== VPS11 Vacuolar protein-sorting-associated protein 11 homolog, Arabidopsis thaliana ==

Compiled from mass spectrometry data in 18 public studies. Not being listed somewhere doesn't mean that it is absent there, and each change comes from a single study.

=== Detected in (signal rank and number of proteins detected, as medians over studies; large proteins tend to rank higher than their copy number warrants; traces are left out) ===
• cell suspension culture  rank 1900 of 4800 (1 study)
• leaf epidermis (Arabidopsis thaliana with Fusarium graminearum)  rank 1700 of 3600 (1 study)
• root  rank 2100 of 5700 (6 studies, 1600 to 5200)
• leaf epidermis  rank 1700 of 3700 (1 study)
• shoot  rank 2700 of 6100 (2 studies, 2300 to 3000)
• seedling  rank 2800 of 6100 (5 studies, 2100 to 3400)
• seed  rank 3400 of 7800 (1 study)
• whole plant  rank 4200 of 8500 (2 studies, 2300 to 6200)

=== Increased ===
• imbibed (48 h) vs freshly harvested seeds, polysomal fraction [seeds of Arabidopsis thaliana accession Col-0]: 3.4-fold (n=3)

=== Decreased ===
• pNHP1 line vs wild type [leaves of 28-day-old Arabidopsis thaliana plants]: 4.3-fold (n=3)
• imbibed (48 h) vs after-ripened seeds, monosomal fraction [seeds of Arabidopsis thaliana accession Cvi-0]: 2.1-fold (n=3)
• nitrogen starvation vs control with nitrogen, in atg7 knockout [Arabidopsis thaliana plants]: 3.4-fold (n=4)
• nitrogen starvation vs control with nitrogen, in atg8 nine-gene mutant [Arabidopsis thaliana plants]: 2.6-fold (n=4)

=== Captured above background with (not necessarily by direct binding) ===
• YFP-RH3 pull-down vs untransformed control, Pst DC3000 hrcC- inoculated [anti-GFP pull-downs from leaves of adult Arabidopsis thaliana plants inoculated with Pseudomonas syringae pv. tomato DC3000 hrcC-]: quantified only in RH3 hrcC- (n=3)